Cer 42:0;O3

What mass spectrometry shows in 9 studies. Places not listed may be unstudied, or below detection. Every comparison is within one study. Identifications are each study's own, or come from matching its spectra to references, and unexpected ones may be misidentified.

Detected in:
blood plasma (Homo sapiens) | 2 studies
liver (Mus musculus) | 2 studies
blood plasma (Rattus norvegicus) | 2 studies
tongue (Homo sapiens) | 1 study
umbilical cord blood plasma (Homo sapiens) | 1 study
cord blood plasma (Homo sapiens) | 1 study
heart (Mus musculus) | 1 study
liver tumor (Mus musculus) | 1 study
blood serum (Rattus norvegicus) | 1 study
kidney (Rattus norvegicus) | 1 study
lung (Rattus norvegicus) | 1 study

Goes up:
after meal vs before meal, high-fat diet, in blood plasma of rats fed a high-fat diet: 1.6x (n=10)
high-fat diet vs low-fat control diet, before meal, in blood plasma of rats fed a high-fat diet vs blood plasma of rats fed a low-fat control diet: 1.6x (n=10)
high-fat diet vs low-fat control diet, after meal, in blood plasma of rats fed a high-fat diet vs blood plasma of rats fed a low-fat control diet: 1.7x (n=10)
high fat diet vs control diet, in CHCHD10 S55L heterozygous mice, in heart of 75-day-old mice: 1.8x (n=8)

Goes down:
LPS (5 h) vs vehicle, in liver of pregnant mice at gestational day 17: 1.7x (n=7)

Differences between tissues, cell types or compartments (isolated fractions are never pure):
cord blood vs first trimester maternal plasma, in Homo sapiens: 2.2x lower (n=44)